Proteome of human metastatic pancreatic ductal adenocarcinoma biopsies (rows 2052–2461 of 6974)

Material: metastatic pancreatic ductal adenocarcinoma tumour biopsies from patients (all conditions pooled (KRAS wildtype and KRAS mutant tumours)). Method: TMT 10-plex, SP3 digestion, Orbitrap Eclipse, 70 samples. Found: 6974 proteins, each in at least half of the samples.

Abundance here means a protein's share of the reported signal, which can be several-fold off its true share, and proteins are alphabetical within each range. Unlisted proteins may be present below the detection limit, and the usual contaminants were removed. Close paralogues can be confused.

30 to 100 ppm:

| Symbol | Protein name |
| --- | --- |
| AADAC | Arylacetamide deacetylase |
| ABCD1 | ATP-binding cassette sub-family D member 1 |
| ABCF3 | ATP-binding cassette sub-family F member 3 |
| ABI1 | Abl interactor 1 |
| ABLIM3 | Actin-binding LIM protein 3 |
| ACAD9 | Complex I assembly factor ACAD9, mitochondrial |
| ACAP2 | Arf-GAP with coiled-coil, ANK repeat and PH domain-containing protein 2 |
| ACOX2 | Peroxisomal acyl-coenzyme A oxidase 2 |
| ACSF2 | Medium-chain acyl-CoA ligase ACSF2, mitochondrial |
| ACSF3 | Malonate--CoA ligase ACSF3, mitochondrial |
| ACSM5 | Acyl-coenzyme A synthetase ACSM5, mitochondrial |
| ACTR1A | Alpha-centractin |
| ADSL | Adenylosuccinate lyase |
| ADSS1 | Adenylosuccinate synthetase isozyme 1 |
| AGK | Acylglycerol kinase, mitochondrial |
| AKAP13 | A-kinase anchor protein 13 |
| AKR1B1 | Aldo-keto reductase family 1 member B1 |
| AKR1D1 | Aldo-keto reductase family 1 member D1 |
| AKR7A2 | Aflatoxin B1 aldehyde reductase member 2 |
| AKT1 | RAC-alpha serine/threonine-protein kinase |
| ALDH1A3 | Retinaldehyde dehydrogenase 3 |
| AMDHD1 | Probable imidazolonepropionase |
| AMPD2 | AMP deaminase 2 |
| ANXA10 | Annexin A10 |
| AP3D1 | AP-3 complex subunit delta-1 |
| APOL2 | Apolipoprotein L2 |
| APPL1 | DCC-interacting protein 13-alpha |
| APRT | Adenine phosphoribosyltransferase |
| AQP1 | Aquaporin-1 |
| AQR | RNA helicase aquarius |
| ARF6 | ADP-ribosylation factor 6 |
| ARFGEF1 | Brefeldin A-inhibited guanine nucleotide-exchange protein 1 |
| ARHGAP15 | Rho GTPase-activating protein 15 |
| ARHGEF11 | Rho guanine nucleotide exchange factor 11 |
| ARID1A | AT-rich interactive domain-containing protein 1A |
| ARL8A | ADP-ribosylation factor-like protein 8A |
| ASAP2 | Arf-GAP with SH3 domain, ANK repeat and PH domain-containing protein 2 |
| ASMTL | Probable bifunctional dTTP/UTP pyrophosphatase/methyltransferase protein |
| ATE1 | Arginyl-tRNA--protein transferase 1 |
| ATG3 | Ubiquitin-like-conjugating enzyme ATG3 |
| ATG7 | Ubiquitin-like modifier-activating enzyme ATG7 |
| ATL2 | Atlastin-2 |
| ATP13A1 | Endoplasmic reticulum transmembrane helix translocase |
| ATP2B1 | Plasma membrane calcium-transporting ATPase 1 |
| ATP5F1D | ATP synthase F(1) complex subunit delta, mitochondrial |
| ATP6V0A1 | V-type proton ATPase 116 kDa subunit a 1 |
| AUP1 | Lipid droplet-regulating VLDL assembly factor AUP1 |
| BAD | Bcl2-associated agonist of cell death |
| BAG2 | BAG family molecular chaperone regulator 2 |
| BAG3 | BAG family molecular chaperone regulator 3 |
| BAIAP2 | BAR/IMD domain-containing adapter protein 2 |
| BAIAP2L1 | BAR/IMD domain-containing adapter protein 2-like 1 |
| BBOX1 | Gamma-butyrobetaine dioxygenase |
| BCAM | Basal cell adhesion molecule |
| BCAP29 | B-cell receptor-associated protein 29 |
| BCKDHB | 2-oxoisovalerate dehydrogenase subunit beta, mitochondrial |
| BCLAF1 | Bcl-2-associated transcription factor 1 |
| BIN1 | Myc box-dependent-interacting protein 1 |
| BPNT2 | Golgi-resident adenosine 3',5'-bisphosphate 3'-phosphatase |
| BRD4 | Bromodomain-containing protein 4 |
| BRIX1 | Ribosome biogenesis protein BRX1 homolog |
| C1orf198 | Uncharacterized protein C1orf198 |
| C2CD2 | C2 domain-containing protein 2 |
| CASP3 | Caspase-3 |
| CCDC50 | Coiled-coil domain-containing protein 50 |
| CCS | Copper chaperone for superoxide dismutase |
| CD109 | CD109 antigen |
| CD74 | HLA class II histocompatibility antigen gamma chain |
| CD81 | CD81 antigen |
| CD99L2 | CD99 antigen-like protein 2 |
| CDH2 | Cadherin-2 |
| CDH5 | Cadherin-5 |
| CDIPT | CDP-diacylglycerol--inositol 3-phosphatidyltransferase |
| CDK1 | Cyclin-dependent kinase 1 |
| CEP170 | Centrosomal protein of 170 kDa |
| CERT1 | Ceramide transfer protein |
| CETN2 | Centrin-2 |
| CGNL1 | Cingulin-like protein 1 |
| CHMP4B | Charged multivesicular body protein 4b |
| CLASP2 | CLIP-associating protein 2 |
| CLEC16A | Protein CLEC16A |
| CLIP2 | CAP-Gly domain-containing linker protein 2 |
| CLNS1A | Methylosome subunit pICln |
| CLPB | Mitochondrial disaggregase |
| CLPX | ATP-dependent clpX-like chaperone, mitochondrial |
| CNOT1 | CCR4-NOT transcription complex subunit 1 |
| CNPY2 | Protein canopy homolog 2 |
| CNPY3 | Protein canopy homolog 3 |
| COBLL1 | Cordon-bleu protein-like 1 |
| COL4A1 | Collagen alpha-1(IV) chain |
| COPS2 | COP9 signalosome complex subunit 2 |
| CORO2A | Coronin-2A |
| CORO7 | Coronin-7 |
| CPSF2 | Cleavage and polyadenylation specificity factor subunit 2 |
| CPVL | Probable serine carboxypeptidase CPVL |
| CRKL | Crk-like protein |
| CRYM | Ketimine reductase mu-crystallin |
| CSTB | Cystatin-B |
| CSTF3 | Cleavage stimulation factor subunit 3 |
| CTSH | Pro-cathepsin H |
| CUL2 | Cullin-2 |
| CUL5 | Cullin-5 |
| CYP27A1 | Sterol 26-hydroxylase, mitochondrial |
| CYP2D6 | Cytochrome P450 2D6 |
| CYRIB | CYFIP-related Rac1 interactor B |
| DAP | Death-associated protein 1 |
| DAZAP1 | DAZ-associated protein 1 |
| DBI | Acyl-CoA-binding protein |
| DCAF8 | DDB1- and CUL4-associated factor 8 |
| DCTN2 | Dynactin subunit 2 |
| DDAH1 | N(G),N(G)-dimethylarginine dimethylaminohydrolase 1 |
| DDX41 | Probable ATP-dependent RNA helicase DDX41 |
| DNAJB6 | DnaJ homolog subfamily B member 6 |
| DNAJC1 | DnaJ homolog subfamily C member 1 |
| DNAJC5 | DnaJ homolog subfamily C member 5 |
| DNAJC7 | DnaJ homolog subfamily C member 7 |
| DNAJC9 | DnaJ homolog subfamily C member 9 |
| DNPH1 | 5-hydroxymethyl-dUMP N-hydrolase |
| DPP9 | Dipeptidyl peptidase 9 |
| DTX3L | E3 ubiquitin-protein ligase DTX3L |
| ECE1 | Endothelin-converting enzyme 1 |
| ECI1 | Enoyl-CoA delta isomerase 1, mitochondrial |
| ECI2 | Enoyl-CoA delta isomerase 2 |
| ECPAS | Proteasome adapter and scaffold protein ECM29 |
| EDF1 | Endothelial differentiation-related factor 1 |
| EIF2A | Eukaryotic translation initiation factor 2A |
| EIF4A2 | Eukaryotic initiation factor 4A-II |
| ELOA | Elongin-A |
| ENOPH1 | Enolase-phosphatase E1 |
| ENPP1 | Ectonucleotide pyrophosphatase/phosphodiesterase family member 1 |
| EPB42 | Protein 4.2 |
| EPS15 | Epidermal growth factor receptor substrate 15 |
| EPS8 | Epidermal growth factor receptor kinase substrate 8 |
| EVL | Ena/VASP-like protein |
| EVPL | Envoplakin |
| EXOC2 | Exocyst complex component 2 |
| EXOSC7 | Exosome complex component RRP42 |
| FAM83H | Protein FAM83H |
| FCHO2 | F-BAR domain only protein 2 |
| FGD4 | FYVE, RhoGEF and PH domain-containing protein 4 |
| FHL3 | Four and a half LIM domains protein 3 |
| FKBP1A | Peptidyl-prolyl cis-trans isomerase FKBP1A |
| FMNL1 | Formin-like protein 1 |
| FMR1 | Fragile X messenger ribonucleoprotein 1 |
| FN3KRP | Ketosamine-3-kinase |
| FNBP1 | Formin-binding protein 1 |
| FNDC3B | Fibronectin type III domain-containing protein 3B |
| FYCO1 | FYVE and coiled-coil domain-containing protein 1 |
| GALE | UDP-glucose 4-epimerase |
| GAPVD1 | GTPase-activating protein and VPS9 domain-containing protein 1 |
| GBA1 | Lysosomal acid glucosylceramidase |
| GBF1 | Golgi-specific brefeldin A-resistance guanine nucleotide exchange factor 1 |
| GCC2 | GRIP and coiled-coil domain-containing protein 2 |
| GGCX | Vitamin K-dependent gamma-carboxylase |
| GGT5 | Glutathione hydrolase 5 proenzyme |
| GIGYF2 | GRB10-interacting GYF protein 2 |
| GIT2 | ARF GTPase-activating protein GIT2 |
| GLS | Glutaminase kidney isoform, mitochondrial |
| GMPPB | Mannose-1-phosphate guanylyltransferase catalytic subunit beta |
| GNA13 | Guanine nucleotide-binding protein subunit alpha-13 |
| GNAI3 | Guanine nucleotide-binding protein G(i) subunit alpha-3 |
| GNG12 | Guanine nucleotide-binding protein G(I)/G(S)/G(O) subunit gamma-12 |
| GNL3 | Guanine nucleotide-binding protein-like 3 |
| GOLM2 | Protein GOLM2 |
| GORASP2 | Golgi reassembly-stacking protein 2 |
| GPR87 | G-protein coupled receptor 87 |
| GRPEL1 | GrpE protein homolog 1, mitochondrial |
| GRSF1 | G-rich sequence factor 1 |
| GTPBP4 | GTP-binding protein 4 |
| HAL | Histidine ammonia-lyase |
| HDAC6 | Protein deacetylase HDAC6 |
| HDGFL3 | Hepatoma-derived growth factor-related protein 3 |
| HEBP2 | Heme-binding protein 2 |
| HECTD1 | E3 ubiquitin-protein ligase HECTD1 |
| HIBADH | 3-hydroxyisobutyrate dehydrogenase, mitochondrial |
| HNMT | Histamine N-methyltransferase |
| HOOK1 | Protein Hook homolog 1 |
| HSPA4L | Heat shock 70 kDa protein 4L |
| HTATSF1 | 17S U2 SnRNP complex component HTATSF1 |
| HTRA1 | Serine protease HTRA1 |
| IDH3A | Isocitrate dehydrogenase [NAD] subunit alpha, mitochondrial |
| IGF1 | Insulin-like growth factor 1 |
| IGF1R | Insulin-like growth factor 1 receptor |
| IGF2BP2 | Insulin-like growth factor 2 mRNA-binding protein 2 |
| IGHV3-15 | Immunoglobulin heavy variable 3-15 |
| IGLV3-19 | Immunoglobulin lambda variable 3-19 |
| ILVBL | 2-hydroxyacyl-CoA lyase 2 |
| IMPA1 | Inositol monophosphatase 1 |
| INPP4B | Inositol polyphosphate 4-phosphatase type II |
| INPP5D | Phosphatidylinositol 3,4,5-trisphosphate 5-phosphatase 1 |
| ITSN2 | Intersectin-2 |
| KANK2 | KN motif and ankyrin repeat domain-containing protein 2 |
| KIF13A | Kinesin-like protein KIF13A |
| KPNA4 | Importin subunit alpha-3 |
| KRR1 | KRR1 small subunit processome component homolog |
| L2HGDH | L-2-hydroxyglutarate dehydrogenase, mitochondrial |
| LACTB2 | Endoribonuclease LACTB2 |
| LARP4B | La-related protein 4B |
| LCN2 | Neutrophil gelatinase-associated lipocalin |
| LDHD | Probable D-lactate dehydrogenase, mitochondrial |
| LHPP | Phospholysine phosphohistidine inorganic pyrophosphate phosphatase |
| LMCD1 | LIM and cysteine-rich domains protein 1 |
| LNPK | Endoplasmic reticulum junction formation protein lunapark |
| LRRFIP2 | Leucine-rich repeat flightless-interacting protein 2 |
| LTBP2 | Latent-transforming growth factor beta-binding protein 2 |
| LUC7L3 | Luc7-like protein 3 |
| LY6D | Lymphocyte antigen 6D |
| MAP2K3 | Dual specificity mitogen-activated protein kinase kinase 3 |
| MAPRE2 | Microtubule-associated protein RP/EB family member 2 |
| MARK2 | Serine/threonine-protein kinase MARK2 |
| MARS1 | Methionine--tRNA ligase, cytoplasmic |
| MBOAT7 | Membrane-bound acylglycerophosphatidylinositol O-acyltransferase MBOAT7 |
| MCM2 | DNA replication licensing factor MCM2 |
| MCM4 | DNA replication licensing factor MCM4 |
| MCM5 | DNA replication licensing factor MCM5 |
| MCM6 | DNA replication licensing factor MCM6 |
| MKI67 | Proliferation marker protein Ki-67 |
| MOCOS | Molybdenum cofactor sulfurase |
| MPDU1 | Mannose-P-dolichol utilization defect 1 protein |
| MRC1 | Macrophage mannose receptor 1 |
| MRPL4 | Large ribosomal subunit protein uL4m |
| MRPS31 | Small ribosomal subunit protein mS31 |
| MRPS5 | Small ribosomal subunit protein uS5m |
| MS4A1 | B-lymphocyte antigen CD20 |
| MSH2 | DNA mismatch repair protein Msh2 |
| MT-CO2 | Cytochrome c oxidase subunit 2 |
| MUC5B | Mucin-5B |
| MYADM | Myeloid-associated differentiation marker |
| MYBPC1 | Myosin-binding protein C, slow-type |
| MYG1 | MYG1 exonuclease |
| NAGLU | Alpha-N-acetylglucosaminidase |
| NAPRT | Nicotinate phosphoribosyltransferase |
| NAT10 | RNA cytidine acetyltransferase |
| NECTIN2 | Nectin-2 |
| NEK9 | Serine/threonine-protein kinase Nek9 |
| NFKB2 | Nuclear factor NF-kappa-B p100 subunit |
| NHERF2 | Na(+)/H(+) exchange regulatory cofactor NHE-RF2 |
| NHLRC2 | NHL repeat-containing protein 2 |
| NNMT | Nicotinamide N-methyltransferase |
| NOC3L | Nucleolar complex protein 3 homolog |
| NT5DC1 | 5'-nucleotidase domain-containing protein 1 |
| NUDCD1 | NudC domain-containing protein 1 |
| NXF1 | Nuclear RNA export factor 1 |
| OGDHL | 2-oxoglutarate dehydrogenase-like, mitochondrial |
| OSBPL9 | Oxysterol-binding protein-related protein 9 |
| OXR1 | Oxidation resistance protein 1 |
| PABPN1 | Polyadenylate-binding protein 2 |
| PALM3 | Paralemmin-3 |
| PALMD | Palmdelphin |
| PATJ | InaD-like protein |
| PCNT | Pericentrin |
| PDCD11 | Protein RRP5 homolog |
| PDCD1LG2 | Programmed cell death 1 ligand 2 |
| PDS5A | Sister chromatid cohesion protein PDS5 homolog A |
| PDXDC1 | Pyridoxal-dependent decarboxylase domain-containing protein 1 |
| PDXK | Pyridoxal kinase |
| PES1 | Pescadillo homolog |
| PFAS | Phosphoribosylformylglycinamidine synthase |
| PFKFB4 | 6-phosphofructo-2-kinase/fructose-2,6-bisphosphatase 4 |
| PHF5A | PHD finger-like domain-containing protein 5A |
| PHIP | PH-interacting protein |
| PI4KA | Phosphatidylinositol 4-kinase alpha |
| PICALM | Phosphatidylinositol-binding clathrin assembly protein |
| PITPNA | Phosphatidylinositol transfer protein alpha isoform |
| PLA2G10 | Group 10 secretory phospholipase A2 |
| PLAA | Phospholipase A-2-activating protein |
| PLBD1 | Phospholipase B-like 1 |
| PLEK | Pleckstrin |
| PLEKHA6 | Pleckstrin homology domain-containing family A member 6 |
| PLIN4 | Perilipin-4 |
| PNN | Pinin |
| PNPLA6 | Patatin-like phospholipase domain-containing protein 6 |
| PNPO | Pyridoxine-5'-phosphate oxidase |
| PNPT1 | Polyribonucleotide nucleotidyltransferase 1, mitochondrial |
| PODXL | Podocalyxin |
| POF1B | Protein POF1B |
| POLD1 | DNA polymerase delta catalytic subunit |
| POLDIP2 | Polymerase delta-interacting protein 2 |
| PPA2 | Inorganic pyrophosphatase 2, mitochondrial |
| PPIC | Peptidyl-prolyl cis-trans isomerase C |
| PPME1 | Protein phosphatase methylesterase 1 |
| PPP1R18 | Phostensin |
| PPP1R7 | Protein phosphatase 1 regulatory subunit 7 |
| PPP2R1A | Serine/threonine-protein phosphatase 2A 65 kDa regulatory subunit A alpha isoform |
| PPP2R2A | Serine/threonine-protein phosphatase 2A 55 kDa regulatory subunit B alpha isoform |
| PPP2R5D | Serine/threonine-protein phosphatase 2A 56 kDa regulatory subunit delta isoform |
| PPP6R3 | Serine/threonine-protein phosphatase 6 regulatory subunit 3 |
| PREB | Guanine nucleotide-exchange factor SEC12 |
| PRG4 | Proteoglycan 4 |
| PRMT5 | Protein arginine N-methyltransferase 5 |
| PRRC2A | Protein PRRC2A |
| PRXL2A | Peroxiredoxin-like 2A |
| PSMA2 | Proteasome subunit alpha type-2 |
| PSMB3 | Proteasome subunit beta type-3 |
| PSMD12 | 26S proteasome non-ATPase regulatory subunit 12 |
| PTCD3 | Small ribosomal subunit protein mS39 |
| PTDSS1 | Phosphatidylserine synthase 1 |
| PTPN12 | Tyrosine-protein phosphatase non-receptor type 12 |
| PTPN23 | Tyrosine-protein phosphatase non-receptor type 23 |
| QSOX2 | Sulfhydryl oxidase 2 |
| RAB11FIP1 | Rab11 family-interacting protein 1 |
| RAB5A | Ras-related protein Rab-5A |
| RAB6A | Ras-related protein Rab-6A |
| RAB8B | Ras-related protein Rab-8B |
| RAD21 | Double-strand-break repair protein rad21 homolog |
| RANBP3 | Ran-binding protein 3 |
| RAP1A | Ras-related protein Rap-1A |
| RAP2B | Ras-related protein Rap-2b |
| RASA1 | Ras GTPase-activating protein 1 |
| RBBP4 | Histone-binding protein RBBP4 |
| RBM17 | Splicing factor 45 |
| RBM25 | RNA-binding protein 25 |
| RBMXL1 | RNA binding motif protein, X-linked-like-1 |
| REG4 | Regenerating islet-derived protein 4 |
| REXO4 | RNA exonuclease 4 |
| RHEB | GTP-binding protein Rheb |
| RNASET2 | Ribonuclease T2 |
| RNH1 | Ribonuclease inhibitor |
| RO60 | RNA-binding protein RO60 |
| RPLP1 | Large ribosomal subunit protein P1 |
| RPS5 | Small ribosomal subunit protein uS7 |
| RRP1B | Ribosomal RNA processing protein 1 homolog B |
| RTRAF | RNA transcription, translation and transport factor protein |
| SAA4 | Serum amyloid A-4 protein |
| SAFB2 | Scaffold attachment factor B2 |
| SAR1A | Small COPII coat GTPase SAR1A |
| SC5D | Lathosterol oxidase |
| SCAMP3 | Secretory carrier-associated membrane protein 3 |
| SEC23B | Protein transport protein Sec23B |
| SEC24B | Protein transport protein Sec24B |
| SEPTIN10 | Septin-10 |
| SERPINA5 | Plasma serine protease inhibitor |
| SERPINA6 | Corticosteroid-binding globulin |
| SERPINB9 | Serpin B9 |
| SERPINF1 | Pigment epithelium-derived factor |
| SETD3 | Actin-histidine N-methyltransferase |
| SF1 | Splicing factor 1 |
| SGPL1 | Sphingosine-1-phosphate lyase 1 |
| SH2D4A | SH2 domain-containing protein 4A |
| SH3KBP1 | SH3 domain-containing kinase-binding protein 1 |
| SIAE | Sialate O-acetylesterase |
| SKP1 | S-phase kinase-associated protein 1 |
| SLC16A3 | Monocarboxylate transporter 4 |
| SLC37A4 | Glucose-6-phosphate exchanger SLC37A4 |
| SLC44A1 | Choline transporter-like protein 1 |
| SMCHD1 | Structural maintenance of chromosomes flexible hinge domain-containing protein 1 |
| SNRPD2 | Small nuclear ribonucleoprotein Sm D2 |
| SNX27 | Sorting nexin-27 |
| SOAT1 | Sterol O-acyltransferase 1 |
| SORBS3 | Vinexin |
| SPATA20 | Spermatogenesis-associated protein 20 |
| SPECC1 | Cytospin-B |
| SPP1 | Osteopontin |
| SPRYD4 | SPRY domain-containing protein 4 |
| SPTY2D1 | Protein SPT2 homolog |
| SRC | Proto-oncogene tyrosine-protein kinase Src |
| SRM | Spermidine synthase |
| SRP14 | Signal recognition particle 14 kDa protein |
| STAT2 | Signal transducer and activator of transcription 2 |
| STAT6 | Signal transducer and activator of transcription 6 |
| STK39 | STE20/SPS1-related proline-alanine-rich protein kinase |
| STRN | Striatin |
| SUMF2 | Inactive C-alpha-formylglycine-generating enzyme 2 |
| SUPT5H | Transcription elongation factor SPT5 |
| SUSD2 | Sushi domain-containing protein 2 |
| SYNPO2 | Synaptopodin-2 |
| TBC1D15 | TBC1 domain family member 15 |
| TBC1D2B | TBC1 domain family member 2B |
| TBCA | Tubulin-specific chaperone A |
| TCN1 | Transcobalamin-1 |
| TECR | Very-long-chain enoyl-CoA reductase |
| TFG | Protein TFG |
| THNSL1 | Threonine synthase-like 1 |
| THOC3 | THO complex subunit 3 |
| TIA1 | Cytotoxic granule associated RNA binding protein TIA1 |
| TIMP1 | Metalloproteinase inhibitor 1 |
| TMEM165 | Putative divalent cation/proton antiporter TMEM165 |
| TMX4 | Thioredoxin-related transmembrane protein 4 |
| TP53 | Cellular tumor antigen p53 |
| TP53BP1 | TP53-binding protein 1 |
| TRIM56 | E3 ubiquitin-protein ligase TRIM56 |
| TRNT1 | CCA tRNA nucleotidyltransferase 1, mitochondrial |
| TTC1 | Tetratricopeptide repeat protein 1 |
| U2SURP | U2 snRNP-associated SURP motif-containing protein |
| UACA | Uveal autoantigen with coiled-coil domains and ankyrin repeats |
| UAP1 | UDP-N-acetylhexosamine pyrophosphorylase |
| UBA5 | Ubiquitin-like modifier-activating enzyme 5 |
| UBE2M | NEDD8-conjugating enzyme Ubc12 |
| UGT1A1 | UDP-glucuronosyltransferase 1A1 |
| UQCRH | Cytochrome b-c1 complex subunit 6, mitochondrial |
| USP15 | Ubiquitin carboxyl-terminal hydrolase 15 |
| USP39 | Ubiquitin carboxyl-terminal hydrolase 39 |
| VAV2 | Guanine nucleotide exchange factor VAV2 |
| VGLL1 | Transcription cofactor vestigial-like protein 1 |
| VPS13C | Intermembrane lipid transfer protein VPS13C |
| VPS41 | Vacuolar protein sorting-associated protein 41 homolog |
| VRK1 | Serine/threonine-protein kinase VRK1 |
| WASHC5 | WASH complex subunit 5 |
| WDR37 | WD repeat-containing protein 37 |
| WDR43 | WD repeat-containing protein 43 |
| XPO1 | Exportin-1 |
| YBX3 | Y-box-binding protein 3 |
| YLPM1 | YLP motif-containing protein 1 |
| ZC3H11A | Zinc finger CCCH domain-containing protein 11A |
| ZFR | Zinc finger RNA-binding protein |
| ZFYVE21 | Zinc finger FYVE domain-containing protein 21 |
| ZNF207 | BUB3-interacting and GLEBS motif-containing protein ZNF207 |
| ZNF622 | Cytoplasmic 60S subunit biogenesis factor ZNF622 |
| ZPR1 | Zinc finger protein ZPR1 |
| ZZEF1 | Zinc finger ZZ-type and EF-hand domain-containing protein 1 |